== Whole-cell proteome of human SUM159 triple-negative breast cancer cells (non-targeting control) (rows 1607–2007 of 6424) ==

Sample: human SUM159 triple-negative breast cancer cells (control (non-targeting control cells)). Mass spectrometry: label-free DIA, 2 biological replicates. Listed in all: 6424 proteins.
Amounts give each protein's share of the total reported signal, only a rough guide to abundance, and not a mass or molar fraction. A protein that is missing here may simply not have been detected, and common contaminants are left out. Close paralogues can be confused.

1607. SERPINB6, Serpin B6 — 73 ppm
1608. CHMP4B, Charged multivesicular body protein 4b — 73 ppm
1609. LPP, Lipoma-preferred partner — 73 ppm
1610. CUL4A, Cullin-4A — 73 ppm
1611. DUSP23, Dual specificity protein phosphatase 23 — 72 ppm
1612. TRMT10C, tRNA methyltransferase 10 homolog C — 72 ppm
1613. GLS, Glutaminase kidney isoform, mitochondrial — 72 ppm
1614. TOX4, TOX high mobility group box family member 4 — 72 ppm
1615. NUP62, Nuclear pore glycoprotein p62 — 72 ppm
1616. TRA2B, Transformer-2 protein homolog beta — 72 ppm
1617. CAMK2D, Calcium/calmodulin-dependent protein kinase type II subunit delta — 72 ppm
1618. RBM26, RNA-binding protein 26 — 72 ppm
1619. COPG2, Coatomer subunit gamma-2 — 71 ppm
1620. OSGEP, tRNA N6-adenosine threonylcarbamoyltransferase — 71 ppm
1621. CDC42, Cell division control protein 42 homolog — 71 ppm
1622. PPWD1, Peptidylprolyl isomerase domain and WD repeat-containing protein 1 — 71 ppm
1623. PHLDB2, Pleckstrin homology-like domain family B member 2 — 71 ppm
1624. MRPL1, Large ribosomal subunit protein uL1m — 71 ppm
1625. SETD7, Histone-lysine N-methyltransferase SETD7 — 71 ppm
1626. RAB11FIP1, Rab11 family-interacting protein 1 — 71 ppm
1627. GLG1, Golgi apparatus protein 1 — 71 ppm
1628. WASF2, Actin-binding protein WASF2 — 71 ppm
1629. SEC24A, Protein transport protein Sec24A — 70 ppm
1630. COX4I1, Cytochrome c oxidase subunit 4 isoform 1, mitochondrial — 70 ppm
1631. ADA, Adenosine deaminase — 70 ppm
1632. HGS, Hepatocyte growth factor-regulated tyrosine kinase substrate — 70 ppm
1633. SNW1, SNW domain-containing protein 1 — 70 ppm
1634. SCYL2, SCY1-like protein 2 — 70 ppm
1635. IPO9, Importin-9 — 70 ppm
1636. NDUFA10, NADH dehydrogenase [ubiquinone] 1 alpha subcomplex subunit 10, mitochondrial — 70 ppm
1637. S100A16, Protein S100-A16 — 70 ppm
1638. SUZ12, Polycomb protein SUZ12 — 70 ppm
1639. RSL24D1, Probable ribosome biogenesis protein RLP24 — 70 ppm
1640. CLINT1, Clathrin interactor 1 — 70 ppm
1641. CRNKL1, Crooked neck-like protein 1 — 70 ppm
1642. CLASP1, CLIP-associating protein 1 — 70 ppm
1643. SNX6, Sorting nexin-6 — 70 ppm
1644. TAF7, Transcription initiation factor TFIID subunit 7 — 70 ppm
1645. INTS11, Integrator complex subunit 11 — 70 ppm
1646. OTUD6B, Deubiquitinase OTUD6B — 70 ppm
1647. NCOR2, Nuclear receptor corepressor 2 — 69 ppm
1648. OGFOD1, Prolyl 3-hydroxylase OGFOD1 — 69 ppm
1649. ZC3H8, Zinc finger CCCH domain-containing protein 8 — 69 ppm
1650. YTHDF2, YTH domain-containing family protein 2 — 69 ppm
1651. PLRG1, Pleiotropic regulator 1 — 69 ppm
1652. POLR2B, DNA-directed RNA polymerase II subunit RPB2 — 69 ppm
1653. DNAJA3, DnaJ homolog subfamily A member 3, mitochondrial — 69 ppm
1654. PTPN23, Tyrosine-protein phosphatase non-receptor type 23 — 69 ppm
1655. DIDO1, Death-inducer obliterator 1 — 69 ppm
1656. SCFD1, Sec1 family domain-containing protein 1 — 69 ppm
1657. UTP15, U3 small nucleolar RNA-associated protein 15 homolog — 69 ppm
1658. GALK2, N-acetylgalactosamine kinase — 69 ppm
1659. PLXNB2, Plexin-B2 — 69 ppm
1660. DDX51, ATP-dependent RNA helicase DDX51 — 69 ppm
1661. ALDH3A2, Aldehyde dehydrogenase family 3 member A2 — 69 ppm
1662. TMED1, Transmembrane emp24 domain-containing protein 1 — 69 ppm
1663. RNF114, E3 ubiquitin-protein ligase RNF114 — 69 ppm
1664. PLBD2, Putative phospholipase B-like 2 — 69 ppm
1665. ATP6V1C1, V-type proton ATPase subunit C 1 — 69 ppm
1666. GGH, Gamma-glutamyl hydrolase — 68 ppm
1667. EML4, Echinoderm microtubule-associated protein-like 4 — 68 ppm
1668. PRP4K, Serine/threonine-protein kinase PRP4 homolog — 68 ppm
1669. KIF11, Kinesin-like protein KIF11 — 68 ppm
1670. CALU, Calumenin — 68 ppm
1671. PWP1, Periodic tryptophan protein 1 homolog — 68 ppm
1672. NOB1, RNA-binding protein NOB1 — 68 ppm
1673. NOL9, Polynucleotide 5'-hydroxyl-kinase NOL9 — 68 ppm
1674. DNAJC10, DnaJ homolog subfamily C member 10 — 68 ppm
1675. SUPT5H, Transcription elongation factor SPT5 — 68 ppm
1676. AAGAB, Alpha- and gamma-adaptin-binding protein p34 — 68 ppm
1677. TST, Thiosulfate sulfurtransferase — 68 ppm
1678. AHNAK2, Protein AHNAK2 — 68 ppm
1679. WDR70, WD repeat-containing protein 70 — 67 ppm
1680. ADNP, Activity-dependent neuroprotector homeobox protein — 67 ppm
1681. CCDC134, Coiled-coil domain-containing protein 134 — 67 ppm
1682. PAAF1, Proteasomal ATPase-associated factor 1 — 67 ppm
1683. MKRN2, E3 ubiquitin-protein ligase makorin-2 — 67 ppm
1684. AGO2, Protein argonaute-2 — 67 ppm
1685. HADH, Hydroxyacyl-coenzyme A dehydrogenase, mitochondrial — 67 ppm
1686. SMAP1, Stromal membrane-associated protein 1 — 67 ppm
1687. BCL9L, B-cell CLL/lymphoma 9-like protein — 67 ppm
1688. PIK3C2A, Phosphatidylinositol 4-phosphate 3-kinase C2 domain-containing subunit alpha — 67 ppm
1689. TSR2, Pre-rRNA-processing protein TSR2 homolog — 67 ppm
1690. STXBP3, Syntaxin-binding protein 3 — 67 ppm
1691. CYFIP1, Cytoplasmic FMR1-interacting protein 1 — 67 ppm
1692. ELP1, Elongator complex protein 1 — 67 ppm
1693. COMT, Catechol O-methyltransferase — 66 ppm
1694. ORC3, Origin recognition complex subunit 3 — 66 ppm
1695. U2AF1, Splicing factor U2AF 35 kDa subunit — 66 ppm
1696. FTSJ3, pre-rRNA 2'-O-ribose RNA methyltransferase FTSJ3 — 66 ppm
1697. ITPK1, Inositol-tetrakisphosphate 1-kinase — 66 ppm
1698. WASHC3, WASH complex subunit 3 — 66 ppm
1699. ACTR1A, Alpha-centractin — 66 ppm
1700. PELO, Protein pelota homolog — 66 ppm
1701. PRPF38B, Pre-mRNA-splicing factor 38B — 66 ppm
1702. RBM22, Pre-mRNA-splicing factor RBM22 — 66 ppm
1703. INTS3, Integrator complex subunit 3 — 66 ppm
1704. ETF1, Eukaryotic peptide chain release factor subunit 1 — 66 ppm
1705. ERCC3, General transcription and DNA repair factor IIH helicase/translocase subunit XPB — 66 ppm
1706. RPL38, Large ribosomal subunit protein eL38 — 66 ppm
1707. CARS1, Cysteine--tRNA ligase, cytoplasmic — 66 ppm
1708. SIN3A, Paired amphipathic helix protein Sin3a — 66 ppm
1709. NCEH1, Neutral cholesterol ester hydrolase 1 — 66 ppm
1710. POLR3F, DNA-directed RNA polymerase III subunit RPC6 — 66 ppm
1711. SREK1, Splicing regulatory glutamine/lysine-rich protein 1 — 66 ppm
1712. THUMPD3, tRNA (guanine(6)-N(2))-methyltransferase THUMP3 — 65 ppm
1713. SBNO1, Protein strawberry notch homolog 1 — 65 ppm
1714. HTRA2, Serine protease HTRA2, mitochondrial — 65 ppm
1715. EPN1, Epsin-1 — 65 ppm
1716. TRIM33, E3 ubiquitin-protein ligase TRIM33 — 65 ppm
1717. PSMF1, Proteasome inhibitor PI31 subunit — 65 ppm
1718. HMGCS1, Hydroxymethylglutaryl-CoA synthase, cytoplasmic — 65 ppm
1719. AFG2A, ATPase family gene 2 protein homolog A — 65 ppm
1720. CHAF1A, Chromatin assembly factor 1 subunit A — 65 ppm
1721. CLP1, Polyribonucleotide 5'-hydroxyl-kinase Clp1 — 65 ppm
1722. PPP6R3, Serine/threonine-protein phosphatase 6 regulatory subunit 3 — 65 ppm
1723. UBXN7, UBX domain-containing protein 7 — 65 ppm
1724. EIF3G, Eukaryotic translation initiation factor 3 subunit G — 65 ppm
1725. ASCC2, Activating signal cointegrator 1 complex subunit 2 — 65 ppm
1726. TSR1, Pre-rRNA-processing protein TSR1 homolog — 65 ppm
1727. TOE1, Target of EGR1 protein 1 — 65 ppm
1728. GFPT1, Glutamine--fructose-6-phosphate aminotransferase [isomerizing] 1 — 65 ppm
1729. DNASE2, Deoxyribonuclease-2-alpha — 65 ppm
1730. ARFGAP2, ADP-ribosylation factor GTPase-activating protein 2 — 65 ppm
1731. GNAS, Guanine nucleotide-binding protein G(s) subunit alpha isoforms XLas — 64 ppm
1732. TRMT1L, tRNA (guanine(27)-N(2))-dimethyltransferase — 64 ppm
1733. ARMC1, Armadillo repeat-containing protein 1 — 64 ppm
1734. DNAJA2, DnaJ homolog subfamily A member 2 — 64 ppm
1735. CNOT1, CCR4-NOT transcription complex subunit 1 — 64 ppm
1736. RNF20, E3 ubiquitin-protein ligase BRE1A — 64 ppm
1737. USP8, Ubiquitin carboxyl-terminal hydrolase 8 — 64 ppm
1738. EIF6, Eukaryotic translation initiation factor 6 — 64 ppm
1739. CNOT3, CCR4-NOT transcription complex subunit 3 — 64 ppm
1740. GFM1, Elongation factor G, mitochondrial — 64 ppm
1741. GTPBP1, GTP-binding protein 1 — 64 ppm
1742. MPP1, 55 kDa erythrocyte membrane protein — 64 ppm
1743. GEMIN4, Gem-associated protein 4 — 64 ppm
1744. ENOPH1, Enolase-phosphatase E1 — 64 ppm
1745. ACAA1, 3-ketoacyl-CoA thiolase, peroxisomal — 64 ppm
1746. FAH, Fumarylacetoacetase — 64 ppm
1747. DYNC1LI1, Cytoplasmic dynein 1 light intermediate chain 1 — 64 ppm
1748. EXOSC8, Exosome complex component RRP43 — 64 ppm
1749. DNAJC2, DnaJ homolog subfamily C member 2 — 64 ppm
1750. MMS19, MMS19 nucleotide excision repair protein homolog — 63 ppm
1751. PCYT2, Ethanolamine-phosphate cytidylyltransferase — 63 ppm
1752. PRAF2, PRA1 family protein 2 — 63 ppm
1753. SMARCD1, SWI/SNF-related matrix-associated actin-dependent regulator of chromatin subfamily D member 1 — 63 ppm
1754. ACO2, Aconitate hydratase, mitochondrial — 63 ppm
1755. ERI1, 3'-5' exoribonuclease 1 — 63 ppm
1756. SYNE2, Nesprin-2 — 63 ppm
1757. AHCTF1, Protein ELYS — 63 ppm
1758. PBRM1, Protein polybromo-1 — 63 ppm
1759. THADA, tRNA (32-2'-O)-methyltransferase regulator THADA — 63 ppm
1760. WDR75, WD repeat-containing protein 75 — 63 ppm
1761. GFUS, GDP-L-fucose synthase — 63 ppm
1762. POLR3A, DNA-directed RNA polymerase III subunit RPC1 — 63 ppm
1763. BAD, Bcl2-associated agonist of cell death — 63 ppm
1764. SRSF6, Serine/arginine-rich splicing factor 6 — 63 ppm
1765. MED16, Mediator of RNA polymerase II transcription subunit 16 — 62 ppm
1766. ANKRD28, Serine/threonine-protein phosphatase 6 regulatory ankyrin repeat subunit A — 62 ppm
1767. WDR82, WD repeat-containing protein 82 — 62 ppm
1768. S100A4, Protein S100-A4 — 62 ppm
1769. STX7, Syntaxin-7 — 62 ppm
1770. CIRBP, Cold-inducible RNA-binding protein — 62 ppm
1771. NUDCD2, NudC domain-containing protein 2 — 62 ppm
1772. KIF20B, Kinesin-like protein KIF20B — 62 ppm
1773. YTHDF3, YTH domain-containing family protein 3 — 62 ppm
1774. OXSR1, Serine/threonine-protein kinase OSR1 — 62 ppm
1775. NDUFA5, NADH dehydrogenase [ubiquinone] 1 alpha subcomplex subunit 5 — 62 ppm
1776. SEPTIN8, Septin-8 — 62 ppm
1777. LAMTOR1, Ragulator complex protein LAMTOR1 — 62 ppm
1778. DFFA, DNA fragmentation factor subunit alpha — 62 ppm
1779. PHIP, PH-interacting protein — 62 ppm
1780. RPL31, Large ribosomal subunit protein eL31 — 62 ppm
1781. FKBP15, FK506-binding protein 15 — 62 ppm
1782. YWHAH, 14-3-3 protein eta — 61 ppm
1783. GBE1, 1,4-alpha-glucan-branching enzyme — 61 ppm
1784. TP53BP1, TP53-binding protein 1 — 61 ppm
1785. ACADM, Medium-chain specific acyl-CoA dehydrogenase, mitochondrial — 61 ppm
1786. MFAP1, Microfibrillar-associated protein 1 — 61 ppm
1787. ECI2, Enoyl-CoA delta isomerase 2 — 61 ppm
1788. KNSTRN, Small kinetochore-associated protein — 61 ppm
1789. THOC6, THO complex subunit 6 — 61 ppm
1790. TCAF2, TRPM8 channel-associated factor 2 — 61 ppm
1791. STK10, Serine/threonine-protein kinase 10 — 61 ppm
1792. HIP1R, Huntingtin-interacting protein 1-related protein — 61 ppm
1793. SKIC8, Superkiller complex protein 8 — 61 ppm
1794. GLA, Alpha-galactosidase A — 61 ppm
1795. FCF1, rRNA-processing protein FCF1 homolog — 61 ppm
1796. NELFE, Negative elongation factor E — 61 ppm
1797. SUCLG2, Succinate--CoA ligase [GDP-forming] subunit beta, mitochondrial — 61 ppm
1798. ACOT13, Acyl-coenzyme A thioesterase 13 — 61 ppm
1799. PPP1CB, Serine/threonine-protein phosphatase PP1-beta catalytic subunit — 61 ppm
1800. CTSA, Lysosomal protective protein — 61 ppm
1801. FBXL18, F-box/LRR-repeat protein 18 — 61 ppm
1802. PTPN2, Tyrosine-protein phosphatase non-receptor type 2 — 61 ppm
1803. ABT1, Activator of basal transcription 1 — 61 ppm
1804. MOGS, Mannosyl-oligosaccharide glucosidase — 61 ppm
1805. EMD, Emerin — 61 ppm
1806. CWC15, Spliceosome-associated protein CWC15 homolog — 61 ppm
1807. ERC1, ELKS/Rab6-interacting/CAST family member 1 — 61 ppm
1808. RFX1, MHC class II regulatory factor RFX1 — 61 ppm
1809. HEXIM1, Protein HEXIM1 — 61 ppm
1810. AKAP17A, A-kinase anchor protein 17A — 60 ppm
1811. RING1, E3 ubiquitin-protein ligase RING1 — 60 ppm
1812. CAPN15, Calpain-15 — 60 ppm
1813. SEC24B, Protein transport protein Sec24B — 60 ppm
1814. IGF2BP2, Insulin-like growth factor 2 mRNA-binding protein 2 — 60 ppm
1815. TNIP1, TNFAIP3-interacting protein 1 — 60 ppm
1816. FBXO7, F-box only protein 7 — 60 ppm
1817. KCTD12, BTB/POZ domain-containing protein KCTD12 — 60 ppm
1818. TIMM44, Mitochondrial import inner membrane translocase subunit TIM44 — 60 ppm
1819. PYCR3, Pyrroline-5-carboxylate reductase 3 — 60 ppm
1820. FKBP14, Peptidyl-prolyl cis-trans isomerase FKBP14 — 60 ppm
1821. NOP9, Nucleolar protein 9 — 60 ppm
1822. RACGAP1, Rac GTPase-activating protein 1 — 60 ppm
1823. NUCB1, Nucleobindin-1 — 60 ppm
1824. RPS20, Small ribosomal subunit protein uS10 — 60 ppm
1825. RBBP5, Retinoblastoma-binding protein 5 — 60 ppm
1826. TBL1XR1, F-box-like/WD repeat-containing protein TBL1XR1 — 60 ppm
1827. BAZ1B, Tyrosine-protein kinase BAZ1B — 60 ppm
1828. MCCC2, Methylcrotonoyl-CoA carboxylase beta chain, mitochondrial — 60 ppm
1829. GBA1, Lysosomal acid glucosylceramidase — 60 ppm
1830. WDR46, WD repeat-containing protein 46 — 60 ppm
1831. PPM1F, Protein phosphatase 1F — 60 ppm
1832. FERMT1, Fermitin family homolog 1 — 59 ppm
1833. PRKCA, Protein kinase C alpha type — 59 ppm
1834. MAD1L1, Mitotic spindle assembly checkpoint protein MAD1 — 59 ppm
1835. RAB33B, Ras-related protein Rab-33B — 59 ppm
1836. FKBP7, Peptidyl-prolyl cis-trans isomerase FKBP7 — 59 ppm
1837. PKP3, Plakophilin-3 — 59 ppm
1838. SLX9, Ribosome biogenesis protein SLX9 homolog — 59 ppm
1839. MOV10, Helicase MOV-10 — 59 ppm
1840. CHLSN, Protein cholesin — 59 ppm
1841. VPS29, Vacuolar protein sorting-associated protein 29 — 59 ppm
1842. AARSD1, Alanyl-tRNA editing protein Aarsd1 — 59 ppm
1843. LEO1, RNA polymerase-associated protein LEO1 — 59 ppm
1844. FNTB, Protein farnesyltransferase subunit beta — 59 ppm
1845. SORBS3, Vinexin — 59 ppm
1846. INTS1, Integrator complex subunit 1 — 59 ppm
1847. ATXN2L, Ataxin-2-like protein — 59 ppm
1848. STEEP1, STING ER exit protein — 59 ppm
1849. UQCRFS1P1/UQCRFS1, Putative cytochrome b-c1 complex subunit Rieske-like protein 1 — 59 ppm
1850. TWF1, Twinfilin-1 — 59 ppm
1851. EXOSC7, Exosome complex component RRP42 — 59 ppm
1852. ATP6V1F, V-type proton ATPase subunit F — 59 ppm
1853. LRBA, Lipopolysaccharide-responsive and beige-like anchor protein — 59 ppm
1854. RBM27, RNA-binding protein 27 — 59 ppm
1855. AACS, Acetoacetyl-CoA synthetase — 59 ppm
1856. TRIM27, Zinc finger protein RFP — 58 ppm
1857. ECH1, Delta(3,5)-Delta(2,4)-dienoyl-CoA isomerase, mitochondrial — 58 ppm
1858. CHD7, Chromodomain-helicase-DNA-binding protein 7 — 58 ppm
1859. DHX30, ATP-dependent RNA helicase DHX30 — 58 ppm
1860. NMD3, 60S ribosomal export protein NMD3 — 58 ppm
1861. BICD2, Protein bicaudal D homolog 2 — 58 ppm
1862. GSS, Glutathione synthetase — 58 ppm
1863. NABP1, SOSS complex subunit B2 — 58 ppm
1864. GTF3C4, General transcription factor 3C polypeptide 4 — 58 ppm
1865. TXNL4A, Thioredoxin-like protein 4A — 58 ppm
1866. TXNDC17, Thioredoxin domain-containing protein 17 — 58 ppm
1867. TRIB3, Tribbles homolog 3 — 58 ppm
1868. UTRN, Utrophin — 58 ppm
1869. L3HYPDH, Trans-3-hydroxy-L-proline dehydratase — 58 ppm
1870. SMURF1, E3 ubiquitin-protein ligase SMURF1 — 58 ppm
1871. UBQLN4, Ubiquilin-4 — 57 ppm
1872. GLE1, mRNA export factor GLE1 — 57 ppm
1873. PARN, Poly(A)-specific ribonuclease PARN — 57 ppm
1874. ZNF346, Zinc finger protein 346 — 57 ppm
1875. ZNF622, Cytoplasmic 60S subunit biogenesis factor ZNF622 — 57 ppm
1876. PPP1R7, Protein phosphatase 1 regulatory subunit 7 — 57 ppm
1877. HEBP2, Heme-binding protein 2 — 57 ppm
1878. PLOD2, Procollagen-lysine,2-oxoglutarate 5-dioxygenase 2 — 57 ppm
1879. CRK, Adapter molecule crk — 57 ppm
1880. WASH3P/WASH2P/WASH6P, Putative WAS protein family homolog 3 — 57 ppm
1881. CSK, Tyrosine-protein kinase CSK — 57 ppm
1882. KLC2, Kinesin light chain 2 — 57 ppm
1883. CDKN2AIP, CDKN2A-interacting protein — 57 ppm
1884. UTP23, rRNA-processing protein UTP23 homolog — 57 ppm
1885. MLLT1, Protein ENL — 57 ppm
1886. TAPBP, Tapasin — 57 ppm
1887. UBE3A, Ubiquitin-protein ligase E3A — 57 ppm
1888. RBM7, RNA-binding protein 7 — 57 ppm
1889. PRPS2, Ribose-phosphate pyrophosphokinase 2 — 56 ppm
1890. TFG, Protein TFG — 56 ppm
1891. CBLL1, E3 ubiquitin-protein ligase Hakai — 56 ppm
1892. UBA3, NEDD8-activating enzyme E1 catalytic subunit — 56 ppm
1893. ZNF280C, Zinc finger protein 280C — 56 ppm
1894. PLCG1, 1-phosphatidylinositol 4,5-bisphosphate phosphodiesterase gamma-1 — 56 ppm
1895. UNC119B, Protein unc-119 homolog B — 56 ppm
1896. LMAN1, Protein ERGIC-53 — 56 ppm
1897. HSBP1, Heat shock factor-binding protein 1 — 56 ppm
1898. VRK1, Serine/threonine-protein kinase VRK1 — 56 ppm
1899. RIN1, Ras and Rab interactor 1 — 56 ppm
1900. DHX35, Probable ATP-dependent RNA helicase DHX35 — 56 ppm
1901. STAM2, Signal transducing adapter molecule 2 — 56 ppm
1902. ANKRD50, Ankyrin repeat domain-containing protein 50 — 56 ppm
1903. RTCA, RNA 3'-terminal phosphate cyclase — 56 ppm
1904. TOMM22, Mitochondrial import receptor subunit TOM22 homolog — 56 ppm
1905. TATDN1, Deoxyribonuclease TATDN1 — 56 ppm
1906. CRELD2, Protein disulfide isomerase CRELD2 — 56 ppm
1907. GTF3C2, General transcription factor 3C polypeptide 2 — 56 ppm
1908. ASAH1, Acid ceramidase — 56 ppm
1909. MRPS22, Small ribosomal subunit protein mS22 — 56 ppm
1910. DNAJB4, DnaJ homolog subfamily B member 4 — 56 ppm
1911. NOP53, Ribosome biogenesis protein NOP53 — 56 ppm
1912. EPB41L3, Band 4.1-like protein 3 — 56 ppm
1913. SMARCE1, SWI/SNF-related matrix-associated actin-dependent regulator of chromatin subfamily E member 1 — 56 ppm
1914. ASPH, Aspartyl/asparaginyl beta-hydroxylase — 56 ppm
1915. WDR11, WD repeat-containing protein 11 — 56 ppm
1916. TNC, Tenascin — 56 ppm
1917. RPRD2, Regulation of nuclear pre-mRNA domain-containing protein 2 — 56 ppm
1918. PPP4R2, Serine/threonine-protein phosphatase 4 regulatory subunit 2 — 56 ppm
1919. RAP1GDS1, Rap1 GTPase-GDP dissociation stimulator 1 — 56 ppm
1920. PDS5B, Sister chromatid cohesion protein PDS5 homolog B — 56 ppm
1921. DBN1, Drebrin — 56 ppm
1922. TRIM16, Tripartite motif-containing protein 16 — 55 ppm
1923. NOL11, Nucleolar protein 11 — 55 ppm
1924. SEPTIN2, Septin-2 — 55 ppm
1925. RAE1, mRNA export factor RAE1 — 55 ppm
1926. CASP7, Caspase-7 — 55 ppm
1927. POGLUT1, Protein O-glucosyltransferase 1 — 55 ppm
1928. WRNIP1, ATPase WRNIP1 — 55 ppm
1929. RAB32, Ras-related protein Rab-32 — 55 ppm
1930. FANCD2, Fanconi anemia group D2 protein — 55 ppm
1931. EIF2B2, Translation initiation factor eIF2B subunit beta — 55 ppm
1932. ASH2L, Set1/Ash2 histone methyltransferase complex subunit ASH2 — 55 ppm
1933. TOR1A, Torsin-1A — 55 ppm
1934. TPD52, Tumor protein D52 — 55 ppm
1935. OTULIN, Ubiquitin thioesterase otulin — 55 ppm
1936. POLD2, DNA polymerase delta subunit 2 — 55 ppm
1937. METAP1, Methionine aminopeptidase 1 — 55 ppm
1938. FGD4, FYVE, RhoGEF and PH domain-containing protein 4 — 55 ppm
1939. SH3GLB2, Endophilin-B2 — 55 ppm
1940. CGGBP1, CGG triplet repeat-binding protein 1 — 55 ppm
1941. POGZ, Pogo transposable element with ZNF domain — 55 ppm
1942. SH3PXD2B, SH3 and PX domain-containing protein 2B — 55 ppm
1943. LCMT1, Leucine carboxyl methyltransferase 1 — 55 ppm
1944. MDC1, Mediator of DNA damage checkpoint protein 1 — 55 ppm
1945. PRMT1, Protein arginine N-methyltransferase 1 — 54 ppm
1946. ATP6V1H, V-type proton ATPase subunit H — 54 ppm
1947. TIPRL, TIP41-like protein — 54 ppm
1948. NOL8, Nucleolar protein 8 — 54 ppm
1949. PPIG, Peptidyl-prolyl cis-trans isomerase G — 54 ppm
1950. ASCC3, Activating signal cointegrator 1 complex subunit 3 — 54 ppm
1951. CUTA, Protein CutA — 54 ppm
1952. GMEB2, Glucocorticoid modulatory element-binding protein 2 — 54 ppm
1953. JMJD6, Bifunctional arginine demethylase and lysyl-hydroxylase JMJD6 — 54 ppm
1954. ACOX1, Peroxisomal acyl-coenzyme A oxidase 1 — 54 ppm
1955. MRPL39, Large ribosomal subunit protein mL39 — 54 ppm
1956. METTL1, tRNA (guanine-N(7)-)-methyltransferase — 54 ppm
1957. WASHC4, WASH complex subunit 4 — 54 ppm
1958. MRPL13, Large ribosomal subunit protein uL13m — 54 ppm
1959. MYO18A, Unconventional myosin-XVIIIa — 53 ppm
1960. INO80E, INO80 complex subunit E — 53 ppm
1961. RPP38, Ribonuclease P protein subunit p38 — 53 ppm
1962. EPS8, Epidermal growth factor receptor kinase substrate 8 — 53 ppm
1963. VDAC3, Non-selective voltage-gated ion channel VDAC3 — 53 ppm
1964. UPF2, Regulator of nonsense transcripts 2 — 53 ppm
1965. CDC123, Translation initiation factor eIF2 assembly protein — 53 ppm
1966. LIMCH1, LIM and calponin homology domains-containing protein 1 — 53 ppm
1967. SDHA, Succinate dehydrogenase [ubiquinone] flavoprotein subunit, mitochondrial — 53 ppm
1968. MIOS, GATOR2 complex protein MIOS — 53 ppm
1969. MRPS9, Small ribosomal subunit protein uS9m — 53 ppm
1970. KIF22, Kinesin-like protein KIF22 — 53 ppm
1971. SRXN1, Sulfiredoxin-1 — 53 ppm
1972. PHC2, Polyhomeotic-like protein 2 — 53 ppm
1973. UBR7, Putative E3 ubiquitin-protein ligase UBR7 — 53 ppm
1974. KIF21A, Kinesin-like protein KIF21A — 53 ppm
1975. TIGAR, Fructose-2,6-bisphosphatase TIGAR — 53 ppm
1976. TTC4, Tetratricopeptide repeat protein 4 — 53 ppm
1977. CHEK2, Serine/threonine-protein kinase Chk2 — 53 ppm
1978. CNOT2, CCR4-NOT transcription complex subunit 2 — 53 ppm
1979. GMPPA, Mannose-1-phosphate guanylyltransferase regulatory subunit alpha — 53 ppm
1980. ACY1, Aminoacylase-1 — 53 ppm
1981. CBLB, E3 ubiquitin-protein ligase CBL-B — 53 ppm
1982. UBL4A, Ubiquitin-like protein 4A — 53 ppm
1983. LLPH, Protein LLP homolog — 53 ppm
1984. FAM50A, Protein FAM50A — 53 ppm
1985. FBXO22, F-box only protein 22 — 53 ppm
1986. RABL3, Rab-like protein 3 — 52 ppm
1987. NAGA, Alpha-N-acetylgalactosaminidase — 52 ppm
1988. LACTB, Serine beta-lactamase-like protein LACTB, mitochondrial — 52 ppm
1989. MRPS6, Small ribosomal subunit protein bS6m — 52 ppm
1990. PLAA, Phospholipase A-2-activating protein — 52 ppm
1991. SHMT1, Serine hydroxymethyltransferase, cytosolic — 52 ppm
1992. URB1, Nucleolar pre-ribosomal-associated protein 1 — 52 ppm
1993. TNPO3, Transportin-3 — 52 ppm
1994. COG7, Conserved oligomeric Golgi complex subunit 7 — 52 ppm
1995. OSTC, Oligosaccharyltransferase complex subunit OSTC — 52 ppm
1996. ORC2, Origin recognition complex subunit 2 — 52 ppm
1997. SMAD2, Mothers against decapentaplegic homolog 2 — 52 ppm
1998. METTL3, N(6)-adenosine-methyltransferase catalytic subunit METTL3 — 52 ppm
1999. RFC1, Replication factor C subunit 1 — 52 ppm
2000. SSBP1, Single-stranded DNA-binding protein, mitochondrial — 52 ppm
2001. LARP4B, La-related protein 4B — 52 ppm
2002. MRPL44, Large ribosomal subunit protein mL44 — 52 ppm
2003. ANKHD1, Ankyrin repeat and KH domain-containing protein 1 — 52 ppm
2004. BLOC1S3, Biogenesis of lysosome-related organelles complex 1 subunit 3 — 52 ppm
2005. GOLGA3, Golgin subfamily A member 3 — 52 ppm
2006. MBD2, Methyl-CpG-binding domain protein 2 — 52 ppm
2007. G3BP2, Ras GTPase-activating protein-binding protein 2 — 52 ppm